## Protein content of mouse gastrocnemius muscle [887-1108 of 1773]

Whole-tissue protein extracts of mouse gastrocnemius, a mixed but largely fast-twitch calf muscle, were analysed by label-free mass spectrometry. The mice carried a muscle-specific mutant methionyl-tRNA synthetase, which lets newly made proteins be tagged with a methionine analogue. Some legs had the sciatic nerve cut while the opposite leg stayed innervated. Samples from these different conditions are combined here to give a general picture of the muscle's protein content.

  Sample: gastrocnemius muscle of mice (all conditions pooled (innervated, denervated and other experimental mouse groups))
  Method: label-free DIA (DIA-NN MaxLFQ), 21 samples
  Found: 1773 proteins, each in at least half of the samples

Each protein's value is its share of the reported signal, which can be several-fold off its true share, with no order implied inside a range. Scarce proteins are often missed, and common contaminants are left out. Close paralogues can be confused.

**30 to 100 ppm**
ATP-binding cassette sub-family E member 1 (Abce1) [P61222]; Short/branched chain specific acyl-CoA dehydrogenase, mitochondrial (Acadsb) [Q9DBL1]; Cytoplasmic aconitate hydratase (Aco1) [P28271]; Afamin (Afm) [O89020]; Aminoacyl tRNA synthase complex-interacting multifunctional protein 1 (Aimp1) [P31230]; Proline-rich AKT1 substrate 1 (Akt1s1) [Q9D1F4]; RAC-beta serine/threonine-protein kinase (Akt2) [Q60823]; Delta-aminolevulinic acid dehydratase (Alad) [P10518]; Alpha-aminoadipic semialdehyde dehydrogenase (Aldh7a1) [Q9DBF1]; Ankyrin-3 (Ank3) [G5E8K5]; Annexin A4 (Anxa4) [P97429]; Apolipoprotein E (Apoe) [P08226]; E3 ubiquitin-protein ligase ARIH1 (Arih1) [Q9Z1K5]; PRA1 family protein 3 (Arl6ip5) [Q8R5J9]; Actin-related protein 2/3 complex subunit 2 (Arpc2) [Q9CVB6]; Arsenite methyltransferase (As3mt) [Q91WU5].
ATPase family AAA domain-containing protein 3A (Atad3a) [Q925I1]; Copper transport protein ATOX1 (Atox1) [O08997]; ATP synthase F(1) complex subunit delta, mitochondrial (Atp5f1d) [Q9D3D9]; ATP synthase F(0) complex subunit j, mitochondrial (Atp5mj) [P56379]; Bleomycin hydrolase (Blmh) [Q8R016]; BolA-like protein 1 (Bola1) [Q9D8S9]; BolA-like protein 2 (Bola2) [Q8BGS2]; Basigin (Bsg) [P18572]; Complement C4-B (C4b) [P01029]; Calcium/calmodulin-dependent protein kinase type II subunit delta (Camk2d) [Q6PHZ2]; Adenylyl cyclase-associated protein 1 (Cap1) [P40124]; Macrophage-capping protein (Capg) [P24452]; Cysteine--tRNA ligase, cytoplasmic (Cars1) [Q9ER72]; Carbonyl reductase [NADPH] 2 (Cbr2) [P08074]; T-complex protein 1 subunit gamma (Cct3) [P80318]; T-complex protein 1 subunit delta (Cct4) [P80315].
CD151 antigen (Cd151) [O35566]; Complement factor D (Cfd) [P03953]; Complement factor H (Cfh) [P06909]; Cofilin-1 (Cfl1) [P18760]; Chymase (Cma1) [P21844]; Cytosolic non-specific dipeptidase (Cndp2) [Q9D1A2]; COP9 signalosome complex subunit 3 (Cops3) [O88543]; Cysteine-rich protein 2 (Crip2) [Q9DCT8]; Quinone oxidoreductase (Cryz) [P47199]; Cytochrome b5 (Cyb5a) [P56395]; CXXC motif containing zinc binding protein (Czib) [Q8BHG2]; Dystroglycan 1 (Dag1) [Q62165]; DCN1-like protein 2 (Dcun1d2) [Q8BZJ7]; Spliceosome RNA helicase Ddx39b (Ddx39b) [Q9Z1N5]; Dystrobrevin alpha (Dtna) [Q9D2N4]; EH domain-binding protein 1-like protein 1 (Ehbp1l1) [Q99MS7].
Eukaryotic translation initiation factor 2 subunit 1 (Eif2s1) [Q6ZWX6]; Eukaryotic translation initiation factor 2 subunit 3, X-linked (Eif2s3x) [Q9Z0N1]; Eukaryotic translation initiation factor 3 subunit E (Eif3e) [P60229]; Eukaryotic translation initiation factor 3 subunit J-A (Eif3j1/Eif3j2) [Q3UGC7]; Eukaryotic translation initiation factor 4B (Eif4b) [Q8BGD9]; Eukaryotic translation initiation factor 4E (Eif4e) [P63073]; Eukaryotic translation initiation factor 4 gamma 1 (Eif4g1) [Q6NZJ6]; Eukaryotic translation initiation factor 4 gamma 3 (Eif4g3) [Q80XI3]; Endonuclease G, mitochondrial (Endog) [O08600]; Enolase-phosphatase E1 (Enoph1) [Q8BGB7]; Extended synaptotagmin-1 (Esyt1) [Q3U7R1]; Oxaloacetate tautomerase Fahd2a, mitochondrial (Fahd2a) [Q3TC72]; Protein FAM114A2 (Fam114a2) [Q8VE88]; Fascin (Fscn1) [Q61553]; Ferritin light chain 1 (Ftl1) [P29391]; Guanine nucleotide-binding protein G(i) subunit alpha-2 (Gnai2) [P08752].
COP9 signalosome complex subunit 1 (Gps1) [Q99LD4]; Eukaryotic peptide chain release factor GTP-binding subunit ERF3A (Gspt1) [Q8R050]; Glutathione S-transferase theta-1 (Gstt1) [Q64471]; Histone H1.2 (H1-2) [P15864]; Vigilin (Hdlbp) [Q8VDJ3]; Heterogeneous nuclear ribonucleoprotein A/B (Hnrnpab) [Q99020]; Heterogeneous nuclear ribonucleoprotein D0 (Hnrnpd) [Q60668]; Heterogeneous nuclear ribonucleoprotein M (Hnrnpm) [Q9D0E1]; Heterogeneous nuclear ribonucleoprotein U (Hnrnpu) [Q8VEK3]; Heterogeneous nuclear ribonucleoprotein U-like protein 2 (Hnrnpul2) [Q00PI9]; Insulin-degrading enzyme (Ide) [Q9JHR7]; Ig gamma-1 chain C region secreted form (Ighg1) [P01868]; Immunoglobulin heavy constant gamma 2B (Ighg2b) [P01867]; Inositol monophosphatase 1 (Impa1) [O55023]; Lysine--tRNA ligase (Kars1) [Q99MN1]; Importin subunit beta-1 (Kpnb1) [P70168].
Kinectin (Ktn1) [Q61595]; Endoribonuclease LACTB2 (Lactb2) [Q99KR3]; Phospholysine phosphohistidine inorganic pyrophosphate phosphatase (Lhpp) [Q9D7I5]; Protein lin-7 homolog C (Lin7c) [O88952]; Acyl-protein thioesterase 1 (Lypla1) [P97823]; Core histone macro-H2A.1 (Macroh2a1) [Q9QZQ8]; Dual specificity mitogen-activated protein kinase kinase 4 (Map2k4) [P47809]; Microtubule-associated protein RP/EB family member 3 (Mapre3) [Q6PER3]; Methylcrotonoyl-CoA carboxylase subunit alpha, mitochondrial (Mccc1) [Q99MR8]; ER membrane protein complex subunit 5 (Mmgt1) [Q8K273]; Mitochondrial peptide methionine sulfoxide reductase (Msra) [Q9D6Y7]; Protein LYRIC (Mtdh) [Q80WJ7]; C-1-tetrahydrofolate synthase, cytoplasmic (Mthfd1) [Q922D8]; Unconventional myosin-XVIIIa (Myo18a) [Q9JMH9]; Myomesin-3 (Myom3) [A2ABU4]; Serine/threonine-protein kinase Nek9 (Nek9) [Q8K1R7].
Deaminated glutathione amidase (Nit1) [Q8VDK1]; Probable aminopeptidase NPEPL1 (Npepl1) [Q6NSR8]; Nuclear protein localization protein 4 homolog (Nploc4) [P60670]; NSFL1 cofactor p47 (Nsfl1c) [Q9CZ44]; 4'-phosphopantetheine phosphatase (Pank4) [Q80YV4]; Propionyl-CoA carboxylase beta chain, mitochondrial (Pccb) [Q99MN9]; Protein disulfide-isomerase A4 (Pdia4) [P08003]; Pyruvate dehydrogenase phosphatase regulatory subunit, mitochondrial (Pdpr) [Q7TSQ8]; Pyridoxal kinase (Pdxk) [Q8K183]; Phosphoglycerate kinase 2 (Pgk2) [P09041]; Phosphoacetylglucosamine mutase (Pgm3) [Q9CYR6]; Phosphoethanolamine/phosphocholine phosphatase (Phospho1) [Q8R2H9]; Peptidyl-prolyl cis-trans isomerase NIMA-interacting 4 (Pin4) [Q9CWW6]; Mitochondrial-processing peptidase subunit alpha (Pmpca) [Q9DC61]; Protein phosphatase 1 regulatory subunit 12B (Ppp1r12b) [Q8BG95]; Protein phosphatase 1 regulatory subunit 27 (Ppp1r27) [Q9D119].
Serine/threonine-protein phosphatase 2A catalytic subunit beta isoform (Ppp2cb/Ppp2ca) [P62715]; Serine/threonine-protein phosphatase 5 (Ppp5c) [Q60676]; Prolyl endopeptidase (Prep) [Q9QUR6]; cAMP-dependent protein kinase catalytic subunit beta (Prkacb) [P68181]; cAMP-dependent protein kinase type I-alpha regulatory subunit (Prkar1a) [Q9DBC7]; Prostamide/prostaglandin F synthase (Prxl2b) [Q9DB60]; 26S proteasome regulatory subunit 4 (Psmc1) [P62192]; 26S proteasome non-ATPase regulatory subunit 14 (Psmd14) [O35593]; 26S proteasome non-ATPase regulatory subunit 8 (Psmd8) [Q9CX56]; Proteasome activator complex subunit 1 (Psme1) [P97371]; Dihydropteridine reductase (Qdpr) [Q8BVI4]; Ras-related protein Rab-18 (Rab18) [P35293]; UV excision repair protein RAD23 homolog B (Rad23b) [P54728]; Ras-related protein Ral-A (Rala) [P63321]; Histone-binding protein RBBP7 (Rbbp7) [Q60973]; Large ribosomal subunit protein uL4 (Rpl4) [Q9D8E6].
Large ribosomal subunit protein uL6 (Rpl9) [P51410]; Large ribosomal subunit protein uL10 (Rplp0) [P14869]; Small ribosomal subunit protein eS10 (Rps10) [P63325]; Small ribosomal subunit protein uS19 (Rps15) [P62843]; Small ribosomal subunit protein eS21 (Rps21) [Q9CQR2]; Small ribosomal subunit protein eS24 (Rps24) [P62849]; Small ribosomal subunit protein eS25 (Rps25) [P62852]; RNA 3'-terminal phosphate cyclase (RtcA) [Q9D7H3]; Succinate dehydrogenase cytochrome b560 subunit, mitochondrial (Sdhc) [Q9CZB0]; Protein transport protein Sec23A (Sec23a) [Q01405]; Splicing factor, proline- and glutamine-rich (Sfpq) [Q8VIJ6]; Long-chain fatty acid transport protein 1 (Slc27a1) [Q60714]; Staphylococcal nuclease domain-containing protein 1 (Snd1) [Q78PY7]; Serine/arginine-rich splicing factor 3 (Srsf3) [P84104]; Supervillin (Svil) [Q8K4L3]; Transcription factor A, mitochondrial (Tfam) [P40630].
Mitochondrial import inner membrane translocase subunit Tim10 (Timm10) [P62073]; Transketolase (Tkt) [P40142]; Talin-1 (Tln1) [P26039]; Transmembrane emp24 domain-containing protein 4 (Tmed4) [Q8R1V4]; Protein disulfide-isomerase TMX3 (Tmx3) [Q8BXZ1]; Cdc42-interacting protein 4 (Trip10) [Q8CJ53]; Multifunctional methyltransferase subunit TRM112-like protein (Trmt112) [Q9DCG9]; Twinfilin-2 (Twf2) [Q9Z0P5]; Ubiquilin-1 (Ubqln1) [Q8R317]; UBX domain-containing protein 1 (Ubxn1) [Q922Y1]; Ubiquitin carboxyl-terminal hydrolase isozyme L1 (Uchl1) [Q9R0P9]; Cytochrome b-c1 complex subunit 9 (Uqcr10) [Q8R1I1]; Ubiquitin carboxyl-terminal hydrolase 15 (Usp15) [Q8R5H1]; Vacuolar protein sorting-associated protein 29 (Vps29) [Q9QZ88]; Vacuolar protein-sorting-associated protein 36 (Vps36) [Q91XD6]; Tryptophan--tRNA ligase, cytoplasmic (Wars1) [P32921].

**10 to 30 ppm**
Actin-related protein 3 (Actr3) [Q99JY9]; Acylphosphatase-1 (Acyp1) [P56376]; Adipocyte plasma membrane-associated protein (Apmap) [Q9D7N9]; Adenine phosphoribosyltransferase (Aprt) [P08030]; Biliverdin reductase A (Blvra) [Q9CY64]; Coiled-coil domain-containing protein 134 (Ccdc134) [Q8C7V8]; PAT complex subunit CCDC47 (Ccdc47) [Q9D024]; Cerebral dopamine neurotrophic factor (Cdnf) [Q8CC36]; Chloride intracellular channel protein 5 (Clic5) [Q8BXK9]; Collagen alpha-1(XVIII) chain (Col18a1) [P39061]; Ubiquinone biosynthesis O-methyltransferase, mitochondrial (Coq3) [Q8BMS4]; Dynactin subunit 1 (Dctn1) [O08788]; Eukaryotic translation initiation factor 3 subunit K (Eif3k) [Q9DBZ5]; Coagulation factor XIII A chain (F13a1) [Q8BH61]; rRNA 2'-O-methyltransferase fibrillarin (Fbl) [P35550]; Fructosamine-3-kinase (Fn3k) [Q9ER35]; Frataxin, mitochondrial (Fxn) [O35943]; Glutamine synthetase (Glul) [P15105]; Glycerol-3-phosphate dehydrogenase 1-like protein (Gpd1l) [Q3ULJ0]; Maleylacetoacetate isomerase (Gstz1) [Q9WVL0]; Isoleucine--tRNA ligase, mitochondrial (Iars2) [Q8BIJ6]; Ig heavy chain V region 186-1 (Ighv1-62-3/Ighv1-72) [P01753]; Inosine-5'-monophosphate dehydrogenase 2 (Impdh2) [P24547]; Isochorismatase domain-containing protein 1 (Isoc1) [Q91V64]; Isochorismatase domain-containing protein 2A (Isoc2a) [P85094]; Inter-alpha-trypsin inhibitor heavy chain H1 (Itih1) [Q61702]; Inter-alpha-trypsin inhibitor heavy chain H2 (Itih2) [Q61703]; Inter-alpha-trypsin inhibitor heavy chain H3 (Itih3) [Q61704]; Kinesin-1 heavy chain (Kif5b) [Q61768].
Kelch-like protein 31 (Klhl31) [Q8BWA5]; Mast cell protease 4 (Mcpt4) [P21812]; NADP-dependent malic enzyme, mitochondrial (Me3) [Q8BMF3]; Myotubularin (Mtm1) [Q9Z2C5]; Myocilin (Myoc) [O70624]; N-alpha-acetyltransferase 50 (Naa50) [Q6PGB6]; NADH dehydrogenase [ubiquinone] 1 alpha subcomplex subunit 1 (Ndufa1) [O35683]; Na(+)/H(+) exchange regulatory cofactor NHE-RF2 (Nherf2) [Q9JHL1]; 5'-nucleotidase domain-containing protein 3 (Nt5dc3) [Q3UHB1]; Dynamin-like GTPase OPA1, mitochondrial (Opa1) [P58281]; Bifunctional phosphoribosylaminoimidazole carboxylase/phosphoribosylaminoimidazole succinocarboxamide synthetase (Paics) [Q9DCL9]; Xaa-Pro dipeptidase (Pepd) [Q11136]; 1-phosphatidylinositol 4,5-bisphosphate phosphodiesterase delta-4 (Plcd4) [Q8K3R3]; Phosphomannomutase 2 (Pmm2) [Q9Z2M7]; Serum paraoxonase/arylesterase 2 (Pon2) [Q62086]; Protein phosphatase 1A (Ppm1a) [P49443]; Periaxin (Prx) [O55103]; Serine/threonine-protein phosphatase 2A activator (Ptpa) [P58389]; Glutamine--tRNA ligase (Qars1) [Q8BML9]; Ribose-5-phosphate isomerase (Rpia) [P47968]; Large ribosomal subunit protein eL18 (Rpl18) [P35980]; Large ribosomal subunit protein uL2 (Rpl8) [P62918]; Ribosomal protein S6 kinase alpha-3 (Rps6ka3) [P18654]; NAD(P)H oxidoreductase RTN4IP1, mitochondrial (Rtn4ip1) [Q924D0]; Serine--tRNA ligase, cytoplasmic (Sars1) [P26638]; Septin-2 (Septin2) [P42208]; Endophilin-B1 (Sh3glb1) [Q9JK48]; Starch-binding domain-containing protein 1 (Stbd1) [Q8C7E7]; Succinate--CoA ligase [GDP-forming] subunit beta, mitochondrial (Suclg2) [Q9Z2I8].
Synaptopodin (Synpo) [Q8CC35]; Thyroid hormone receptor-associated protein 3 (Thrap3) [Q569Z6]; Heat shock protein 75 kDa, mitochondrial (Trap1) [Q9CQN1]; Ubiquitin recognition factor in ER-associated degradation protein 1 (Ufd1) [P70362].